**Retinoblastoma-like protein 1 (Rbl1), Mus musculus**

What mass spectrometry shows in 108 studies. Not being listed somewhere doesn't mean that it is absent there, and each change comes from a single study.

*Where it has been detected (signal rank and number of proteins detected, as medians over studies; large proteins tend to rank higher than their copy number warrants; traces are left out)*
* Hepa 1-6 cells — no. 1200 of 7800 (1 study)
* B cells — no. 1400 of 7500 (1 study)
* Th17 cells — no. 1800 of 6000 (1 study)
* E0771 cells — no. 1900 of 6000 (1 study)
* activated CD4+ T cells — no. 1800 of 4600 (2 studies, 1700 to 2000)
* lymph node T cells — no. 2300 of 7000 (1 study)
* bone marrow pro/pre-B cells — no. 1900 of 4200 (1 study)
* fetal liver HSPCs — no. 1800 of 3800 (1 study)
* blood progenitor cells — no. 2700 of 8300 (1 study)
* embryo head — no. 2600 of 7400 (1 study)
* bone marrow monocytes — no. 2100 of 4200 (1 study)
* cytotoxic T cells — no. 2600 of 6600 (5 studies, 2100 to 3200)
* MH22a cells — no. 2800 of 6300 (1 study)
* Th2 cells — no. 3000 of 7200 (2 studies, 2500 to 3400)
* B16-F10 cells — no. 3100 of 7400 (1 study)
* CD8+ T cells — no. 3000 of 6800 (8 studies, middle half 2100 to 3800)
* T cells — no. 3000 of 6800 (2 studies, 2200 to 3800)
* round spermatids — no. 3100 of 7000 (1 study)
* preCFU-E bone marrow progenitors — no. 2500 of 4400 (1 study)
* spermatocytes — no. 3100 of 7000 (1 study)
* CD4+ T cells — no. 3200 of 7100 (5 studies, 2500 to 4000)
* AML cells — no. 2900 of 5600 (1 study)
* T-cell blasts — no. 2500 of 4100 (1 study)
* bone marrow — no. 3400 of 7600 (2 studies, 3400 to 3500)
* bone marrow inflammatory monocytes — no. 3200 of 6700 (1 study)
* ML-1 cells — no. 3300 of 7000 (1 study)
* MutuDC cells — no. 3300 of 6400 (1 study)
* Ba/F3 cells — no. 3000 of 5300 (2 studies, 2900 to 3100)
* thymus — no. 3700 of 8000 (1 study)
* NIH-3T3 cells — no. 3300 of 6200 (2 studies, 3100 to 3500)
* immortalized macrophages — no. 2900 of 4900 (1 study)
* mIMCD-3 cells — no. 2900 of 4700 (1 study)
* colon epithelial cells — no. 3700 of 7700 (1 study)
* somites — no. 3700 of 7500 (1 study)
* anterior presomitic mesoderm — no. 3700 of 7500 (1 study)
* activated B cells — no. 3800 of 7800 (2 studies, 3500 to 4200)
* bone marrow-derived macrophages — no. 3700 of 7100 (4 studies, 2100 to 5600)
* γδT17 cells — no. 3500 of 6100 (1 study)
* small cell lung cancer cells — no. 3400 of 5700 (1 study)
* posterior presomitic mesoderm — no. 4000 of 7400 (1 study)
* Hoxb8 progenitor cells — no. 3300 of 4800 (1 study)
* BMA3.1A7 cells — no. 3600 of 5500 (1 study)
* spleen — no. 4300 of 8100 (4 studies, 2600 to 5600)
* lung adenocarcinoma cells — no. 3600 of 5500 (1 study)
* embryonic stem cells — no. 4300 of 7200 (7 studies, 3100 to 4800)
* J774A.1 cells — no. 4000 of 5900 (1 study)
* embryonic fibroblasts — no. 4400 of 6900 (8 studies, middle half 4400 to 4600)
* hematopoietic progenitor cells — no. 4400 of 6600 (1 study)
* kidney — no. 4500 of 6800 (1 study)
* muscle stem cells — no. 4500 of 6900 (1 study)
* IMG microglial cells — no. 4800 of 7700 (2 studies, 4600 to 5000)
* RAW264.7 cells — no. 4300 of 6200 (1 study)
* BV-2 cells — no. 4700 of 7100 (2 studies, 3900 to 5500)
* spermatogonia — no. 4800 of 7300 (1 study)
* kidney glomerulus — no. 5400 of 8800 (1 study)
* hepatoma cells — no. 5700 of 8600 (1 study)

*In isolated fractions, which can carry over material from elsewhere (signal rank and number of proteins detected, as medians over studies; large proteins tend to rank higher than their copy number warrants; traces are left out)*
* bone marrow, cytoplasm — no. 1000 of 7300 (1 study)
* bone marrow, membranes — no. 2600 of 8900 (1 study)

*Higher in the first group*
* primary B cells from mouse lymph nodes, activated in culture; LPS + IL-4 stimulation vs naive: quantified only in LPS + IL-4 (n=3)
* primary B cells from mouse lymph nodes; activated vs naive: 14x (n=3)
* CD8+ T cells from wild-type mice; CD3/CD28 stimulation for 48 h vs not stimulated, Foxk1 knockout: 4.5x (n=4)
* immortalized mouse embryonic fibroblasts; Lonp1 siRNA knockdown vs non-targeting siRNA, both in Clpp knockout cells: quantified only in CLPP KO + LONP1 KD (n=3)
* intestinal epithelial cells isolated from the colon of mice; wild-type Citrobacter rodentium infection vs uninfected: 1.6x (n=2)
* mouse MIN6 pancreatic beta-cells; Tmed6 knockdown vs control: 1.8x (n=4)
* right ventricle of mice; Pkp2 conditional knockout vs control: 1.5x (n=5)
* sorted male germ cells from mouse testis; early pachytene vs zygotene spermatocytes: 1.5x (n=3)

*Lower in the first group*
* splenic B cells from Cd23-cre mice activated for 24 h on CD40L-expressing feeder cells with IL-4; Eif4a1 knockout vs wild type: 1.7x (n=3)
* splenic CD23+ B cells from mice, purified and stimulated in vitro; TLR9 ligand added vs none, in wild-type B cells stimulated with anti-IgM and anti-CD40: 1.5x (n=4)
* splenic CD23+ B cells from mice, purified and stimulated in vitro; TLR9 ligand added vs none, in Rock1 knockout B cells stimulated with anti-IgM and anti-CD40: 1.6x (n=4)
* mouse Ba/F3 cells expressing FLT3-ITD with the insertion in the juxtamembrane domain; quizartinib (24 h) vs untreated: 2.7x (n=4)
* mouse Ba/F3 cells expressing FLT3-ITD with the insertion in the tyrosine kinase domain; quizartinib (24 h) vs untreated: 2.2x (n=4)
* membrane fraction of bone marrow cells from INR leukemic mice co-cultured with bone marrow endothelial cells; Compound 27 Elovl1 inhibitor (7 days) vs vehicle: 1.8x (n=3)
* primary CD4+ T cells from mice transduced with an empty vector; CD3/CD28 activation for 24 h vs non-stimulated, empty vector: 1.8x (n=4)
* primary CD4+ T cells from mice transduced with an empty vector; CD3/CD28 activation for 48 h vs non-stimulated, empty vector: 2.2x (n=4)
* immortalized mouse embryonic fibroblasts; Clpp knockout vs control, both with non-targeting siRNA: quantified only in control (n=3)
* immortalized mouse embryonic fibroblasts; Lonp1 siRNA knockdown (48 h) vs non-targeting siRNA: quantified only in control (n=3)
* mouse embryonic stem cells (E14TG2a) differentiated towards epiblast-like cells; 48 h of epiblast-like cell induction vs untreated: 2x (n=4)
* neutrophils differentiated from mouse Hoxb8 cells for 4 days vs mouse Hoxb8 cell-derived progenitors, before differentiation; day 4 neutrophils vs day 0 progenitors, control cells: 3.8x (n=3)
* J774.2 mouse macrophage cells; Mycobacterium tuberculosis infection (MOI 5, 24 h) vs uninfected: 2.2x (n=3)
* mouse macrophages in culture; Neisseria OMVs (50 µg/mL, 24 h) vs PBS: 3.8x (n=3)
* cultured primary mouse mast cells; IL-4 vs untreated: quantified only in untreated (n=4)
* cultured primary mouse mast cells; IgE and IL-4 vs untreated: quantified only in untreated (n=4)
* cultured primary mouse mast cells; IL-4 and IL-33 vs untreated: quantified only in untreated (n=4)
* cultured primary mouse mast cells; IgE, IL-4 and IL-33 vs untreated: quantified only in untreated (n=4)
* mouse MBEC4 brain microvascular endothelial cells; low arginine vs normal arginine medium, both with GCN2iB: 1.5x (n=3)
* MutuDC dendritic cell line from mouse; CpG vs mock: 1.6x (n=3)
* mouse RAW264.7 macrophage cell line; IFN-γ and LPS (24 h) vs untreated: 20x (n=3, technical repeats)
* RAW264.7-Dox-Cas9 mouse macrophage cells with Cas9 induced by doxycycline; LPS vs untreated, in ROSA control knockout cells: 1.6x (n=3)
* sorted male germ cells from mouse testis; round spermatids vs late diplotene spermatocytes: 1.6x (n=3)
* spleen of C57BL/6J mice; 4 weeks vs 1 week of age: 2.2x (n=10)
* spleen of C57BL/6J mice; 8 weeks vs 4 weeks of age: 1.9x (n=10)
* splenic B cells from adult C57BL/6J mice; fluvastatin pre-treatment vs none, both LPS + IL-4 in cholesterol-free medium: 2.6x (n=4)
* in vitro polarised CD4+ T cells from spleen and lymph nodes of mice; pathogenic Th2 (TSLP + anti-GITR) vs classical Th2 polarisation, in HDAC1 knockout cells: 1.5x (n=4)

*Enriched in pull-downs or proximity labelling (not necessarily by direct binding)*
* streptavidin pull-downs from testicular germ cells of mice injected with vehicle or biotin; TESMIN-BioID2 transgenic Tesmin knockout vs wild type, both biotin injected: quantified only in KO-BioID2 biotin (n=2)

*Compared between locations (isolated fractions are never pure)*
* Mus musculus bone marrow monocytes; CD11b-high vs CD11b-low precursors, both from control mice: 3x lower (n=4)
* Mus musculus; preCFU-E vs preMegE, both wild type: 1.8x higher (n=3)

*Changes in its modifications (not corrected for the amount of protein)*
* S1031 phosphorylation (Q64701): mouse 3T3-L1 adipocytes differentiated in culture; TNF vs untreated, both insulin-stimulated: 7x higher (n=4)
* S1031 phosphorylation (Q64701): mouse 3T3-L1 adipocytes differentiated in culture; TNF vs untreated, both unstimulated: 3.9x higher (n=4)
* S1036 phosphorylation (Q64701): mouse Ba/F3 cells expressing FLT3-ITD with the insertion in the juxtamembrane domain; quizartinib (24 h) vs untreated: 2.6x lower (n=4)
* S1036 phosphorylation (Q64701): mouse NIH3T3 cell clones stably expressing human Erk1; day 3 vs day 1 after plating, wild-type Erk1: 3.7x lower (n=3)
* S1036 phosphorylation (Q64701): mouse NIH3T3 cell clones stably expressing human Erk1; day 3 vs day 1 after plating, Erk1 R84H: 15x lower (n=3)
* S1036 phosphorylation (Q64701): mouse NIH3T3 cell clones stably expressing human Erk1; day 3 vs day 1 after plating, Erk1 R84S: 3.5x lower (n=3)
* S1036 phosphorylation (Q64701): mouse NIH3T3 cell clones stably expressing human Erk1; BVD-523 vs no inhibitor, Erk1 R84S, day 3: 5.9x lower (n=3)
* S1036 phosphorylation (Q64701): mouse NMuMG mammary epithelial cells stably expressing the indicated construct; Fgfr2 lacking exon 18 overexpression vs GFP: 1.6x lower (n=4)
* S640 phosphorylation (Q64701): mouse Ba/F3 cells expressing FLT3-ITD with the insertion in the juxtamembrane domain; quizartinib (24 h) vs untreated: 2.2x lower (n=4)
* S640 phosphorylation (Q64701): mouse NIH3T3 cell clones stably expressing human Erk1; day 3 vs day 1 after plating, wild-type Erk1: 2.9x lower (n=3)
* S640 phosphorylation (Q64701): mouse NIH3T3 cell clones stably expressing human Erk1; day 3 vs day 1 after plating, Erk1 R84H: 11x lower (n=3)
* S640 phosphorylation (Q64701): mouse NIH3T3 cell clones stably expressing human Erk1; day 3 vs day 1 after plating, Erk1 R84S: 2.2x lower (n=3)
* S640 phosphorylation (Q64701): mouse NIH3T3 cell clones stably expressing human Erk1; BVD-523 vs no inhibitor, Erk1 R84S, day 3: 8.2x lower (n=3)
* S640 phosphorylation (Q64701): mouse NMuMG mammary epithelial cells stably expressing the indicated construct; Fgfr2 lacking exon 18 overexpression vs GFP: 1.7x lower (n=4)
* S650 phosphorylation (Q64701): Erk1-knockout, Erk2-null mouse embryonic stem cells expressing analogue-sensitive Erk2 Q103A and inducible cRAF-ErT2; 4OHT induction of cRAF-ErT2 (2 h) vs non-induced, both with DMSO: 1.9x lower (n=3)
* S970 phosphorylation (Q64701): Erk1-knockout, Erk2-null mouse embryonic stem cells expressing analogue-sensitive Erk2 Q103A and inducible cRAF-ErT2; 4OHT induction of cRAF-ErT2 (2 h) vs non-induced, both with DMSO: 1.6x lower (n=3)
* S975 phosphorylation (Q64701): mouse Ba/F3 pro-B cells expressing JAK2 V617F; Ybx1 shRNA knockdown vs non-targeting shRNA: 1.8x higher (n=4)
* S979 phosphorylation (Q64701): mouse Ba/F3 pro-B cells expressing JAK2; ruxolitinib and EPO vs EPO alone, wild-type JAK2: 4.6x lower (n=4)
* S983 phosphorylation (Q64701): ULK1/ULK2 double knockout mouse embryonic fibroblasts; HBSS starvation (1 h) vs fed DMEM, in ULK1-re-expressing cells: 2.1x lower (n=5)
* T369 phosphorylation (Q64701): mouse NIH3T3 cell clones stably expressing human Erk1; day 3 vs day 1 after plating, wild-type Erk1: 3.4x lower (n=3)
* T369 phosphorylation (Q64701): mouse NIH3T3 cell clones stably expressing human Erk1; day 3 vs day 1 after plating, Erk1 R84H: 16x lower (n=3)
* T369 phosphorylation (Q64701): mouse NIH3T3 cell clones stably expressing human Erk1; BVD-523 vs no inhibitor, wild-type Erk1, day 3: 13x lower (n=3)
* T369 phosphorylation (Q64701): mouse NIH3T3 cell clones stably expressing human Erk1; BVD-523 vs no inhibitor, Erk1 R84S, day 3: 16x lower (n=3)
* T369 phosphorylation (Q64701): mouse NMuMG mammary epithelial cells stably expressing the indicated construct; Fgfr2 lacking exon 18 overexpression vs GFP: 1.8x lower (n=4)
* T384 phosphorylation (Q64701): mouse NIH3T3 cell clones stably expressing human Erk1; day 3 vs day 1 after plating, wild-type Erk1: 3.6x lower (n=3)
* T384 phosphorylation (Q64701): mouse NIH3T3 cell clones stably expressing human Erk1; day 3 vs day 1 after plating, Erk1 R84S: 2.6x lower (n=3)
* T385 phosphorylation (Q64701): mouse NIH3T3 cell clones stably expressing human Erk1; day 3 vs day 1 after plating, wild-type Erk1: 3.9x lower (n=3)
* T385 phosphorylation (Q64701): mouse NIH3T3 cell clones stably expressing human Erk1; day 3 vs day 1 after plating, Erk1 R84H: 13x lower (n=3)
* T385 phosphorylation (Q64701): mouse NIH3T3 cell clones stably expressing human Erk1; day 3 vs day 1 after plating, Erk1 R84S: 1.8x lower (n=3)
* T385 phosphorylation (Q64701): mouse NIH3T3 cell clones stably expressing human Erk1; BVD-523 vs no inhibitor, Erk1 R84S, day 3: 15x lower (n=3)